**Caenorhabditis elegans C49A9.9 FHA domain-containing protein**

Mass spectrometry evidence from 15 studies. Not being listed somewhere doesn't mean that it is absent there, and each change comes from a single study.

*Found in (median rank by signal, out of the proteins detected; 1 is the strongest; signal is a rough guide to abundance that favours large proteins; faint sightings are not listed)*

* intestine: no. 900 of 2100 (1 study)
* whole animal: no. 1900 of 5000 (3 studies, 1200 to 3200)
* young adult: no. 2000 of 5200 (2 studies, 690 to 3300)
* whole organism: no. 2200 of 4500 (5 studies, 1700 to 3000)
* whole body: no. 3000 of 5100 (3 studies, 2200 to 3300)

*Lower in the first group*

* added Hsp17 vs no added chaperone — soluble fraction of lysate from non-synchronized hsp-17 deletion Caenorhabditis elegans heated at 37 °C — 2.4-fold (n=4)
* day 5 vs day 1 of adulthood, wild type — whole adult C. elegans worms — 2.1-fold (n=4)
* day 15 vs day 1 of adulthood, wild type — whole adult C. elegans worms — 3.4-fold (n=4)
* 200 µg/mL silica nanoparticles vs water mock control — whole 4-day-old adult Caenorhabditis elegans EG1285 unc-47p::GFP GABAergic reporter worms — 1.5-fold (n=6)

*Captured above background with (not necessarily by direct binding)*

* UV-crosslinked vs non-crosslinked oligo(dT) capture, wild type — oligo(dT) pull-downs from young adult wild-type Caenorhabditis elegans worms — quantified only in WT crosslinked (n=2)

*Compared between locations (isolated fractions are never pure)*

* gonad vs intestine, single-worm tissue — Caenorhabditis elegans — quantified only in intestine, 1 worm (n=6)
* gonad vs intestine, tissue pooled from five worms — Caenorhabditis elegans — quantified only in intestine, 5 worms (n=4)